PC 20:5_18:2

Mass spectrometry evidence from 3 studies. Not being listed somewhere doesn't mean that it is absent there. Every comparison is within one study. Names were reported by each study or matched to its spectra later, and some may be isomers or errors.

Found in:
skeletal muscle (Danio rerio); 1 study
blood plasma (Mus musculus); 1 study
bone marrow-derived macrophages (Mus musculus); 1 study

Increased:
LPS plus IFNγ vs untreated — bone marrow-derived macrophages from mice — 2.3x (n=4)

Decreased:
high-fat diet for 10 weeks vs chow diet, both in adult mice — blood plasma of male C57BL/6 mice — 2.7x (n=10)